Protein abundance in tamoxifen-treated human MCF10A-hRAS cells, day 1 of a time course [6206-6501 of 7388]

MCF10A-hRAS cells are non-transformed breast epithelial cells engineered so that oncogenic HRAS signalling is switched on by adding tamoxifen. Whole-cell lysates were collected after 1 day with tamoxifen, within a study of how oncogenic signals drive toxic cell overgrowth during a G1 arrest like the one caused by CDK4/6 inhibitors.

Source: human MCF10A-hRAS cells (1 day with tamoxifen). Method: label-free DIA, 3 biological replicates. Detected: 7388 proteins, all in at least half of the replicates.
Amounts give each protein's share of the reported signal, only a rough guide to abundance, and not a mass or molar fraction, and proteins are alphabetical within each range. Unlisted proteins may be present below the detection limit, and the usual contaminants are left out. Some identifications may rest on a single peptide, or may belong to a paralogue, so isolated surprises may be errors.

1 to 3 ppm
• ABCC2
• ALG8
• ATG13
• BORCS6
• CHPF2
• CHST3
• CLDN1
• CRCP
• CYB561
• DDIT4
• DHX40
• EPHB3
• FAM8A1
• FBXO4
• FCHSD1
• FER
• FRY
• GMEB2
• GNPTG
• GPATCH1
• HECTD4
• ITPRIPL2
• JUN
• KLHDC2
• KLHL11
• MAPT
• MAZ
• MED9
• METTL2B
• METTL8
• N4BP1
• NRBF2
• OMA1
• PALM3
• PHLDB1
• PLEKHA7
• PMP2/FABP4
• PPP2R5B
• PWWP2A
• PYGO2
• RAB29
• RAP1GAP2
• RBFA
• RBM38
• RGS19
• SAMD1
• SGK1
• SLC25A30
• SUMO3
• SYF2
• TANK
• TARS3
• TCTN3
• TGFB1
• TNFRSF6B
• TTL
• TUSC1
• UBXN8
• ZCCHC17
• ZFYVE21
• ZNF330

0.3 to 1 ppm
• AADACL3
• ACAD11
• ADGRE2
• AFM
• AGFG2
• AIF1L
• ALG6
• ALKBH2
• AP5Z1
• APPBP2
• ARHGAP26
• ARL6IP6
• ARNT
• ARSD
• ARVCF
• ATL1
• ATRAID
• AVEN
• B4GAT1
• BBLN
• BCAS1
• BMP1
• BRD1
• C19orf47
• C19orf53
• C1orf198
• CCN1
• CCNL1
• CDC42EP3
• CEP76
• CFB
• CGREF1
• CHKB
• CHN1
• CHTF8
• CITED4
• CLK2
• CNEP1R1
• COPRS
• CRTC2
• CST6
• CWC25
• CYRIA
• DCUN1D3
• DFFB
• DGUOK
• DIAPH3
• DPH6
• DPM3
• DTWD1
• DTWD2
• DVL3
• E2F3
• ELF3
• ELOVL4
• ERBB3
• EXTL2
• FAM110C
• FAM89A
• FASTKD3
• FBH1
• FBRS
• FBXO21
• FBXO44
• FBXO9
• FHIP1A
• FLCN
• GIGYF1
• GJB3
• GNA12
• GNB1L
• GPR180
• GRPEL2
• GTF2H5
• HABP4
• HAUS2
• HERC1
• HLA-E
• HSCB
• HUS1
• HYI
• IDUA
• IFT57
• IFT74
• IL1A
• IRX4
• JAG1
• KATNAL1
• KCTD15
• KDELR2
• KDM4B
• KHDC4
• KHK
• KIF20B
• KRTCAP2
• LACC1
• LYPD3
• LZTR1
• MAFF
• MAGED1
• MAN2B2
• MAN2C1
• MANBA
• MANEAL
• MAP3K11
• MAPRE2
• MCEE
• MED25
• MED28
• MEX3D
• MIF4GD
• MMACHC
• MRFAP1L2
• MUCL1
• MYEF2
• MYPN
• NAV2
• NBEAL1
• NCOA7
• NDOR1
• NKAP
• NPNT
• NPY1R
• NTAQ1
• NUDT6
• OGFOD3
• OSBPL6
• PACSIN1
• PAK1
• PER1
• PEX1
• PHLDA3
• PITPNM3
• PLSCR1
• POLD4
• PPFIA3
• PPP4R3B
• PRKACG
• PSMB10
• PTK6
• PTPN3
• PTPRG
• PXK
• R3HDM4
• RAB17
• RAB20
• RAD1
• RASA3
• RELB
• RFTN1
• RFX5
• RIT1
• RNF185
• ROGDI
• ROMO1
• ROR1
• RP9
• SAA1
• SBNO2
• SDHAF4
• SENP8
• SGMS1
• SH3BP5L
• SHROOM1
• SIDT2
• SLC17A5
• SLC19A1
• SLC25A46
• SLC30A5
• SLC35F6
• SLC38A10
• SLC39A11
• SLC39A7
• SLC6A17
• SLC8B1
• SLC9A7
• SNX14
• SORT1
• SP110
• SPAG9
• SPDL1
• SPPL2B
• STN1
• STS
• SYK
• SYNE4
• TAF5
• TASOR2
• TBC1D13
• TBC1D8
• TEAD3
• TEFM
• TLR2
• TMC8
• TMCO3
• TMEM177
• TMEM259
• TMEM30B
• TMEM50B
• TMEM63C
• TMEM9B
• TOMM5
• TOP3A
• TOR2A
• TRIM22
• TRIM41
• TRPC4AP
• TSEN2
• TWNK
• TYW5
• UBE2C
• UBE2L6
• UGCG
• USF2
• USP33
• USP40
• UST
• VEZF1
• VHL
• VKORC1
• VPS13B
• VRK3
• WDR89
• WLS
• WWP1
• XYLT2
• YOD1
• ZCCHC9
• ZFYVE19
• ZNF141
• ZNF24
• ZNF281
• ZNF316
• ZNF592
• ZNF768